# Bos taurus Vacuolar protein sorting-associated protein 28 homolog (VPS28)

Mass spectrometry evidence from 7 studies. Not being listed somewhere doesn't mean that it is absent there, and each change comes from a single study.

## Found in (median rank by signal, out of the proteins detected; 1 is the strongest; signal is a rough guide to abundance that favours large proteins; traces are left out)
* corpus luteum  #740 of 1700 (1 study)
* kidney  #2200 of 5200 (1 study)
* submandibular gland  #1800 of 3100 (1 study)
* rumen epithelium  #1900 of 3000 (1 study)
* granulosa cells  #2300 of 4100 (1 study)

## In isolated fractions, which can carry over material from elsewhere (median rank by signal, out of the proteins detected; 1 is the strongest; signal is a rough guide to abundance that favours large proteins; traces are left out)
* seminal plasma, extracellular vesicles  #270 of 1800 (1 study)

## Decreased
* heat inactivation after EV depletion vs no heat inactivation [small extracellular vesicles isolated by ultracentrifugation from foetal bovine serum]: 1.9-fold (n=3)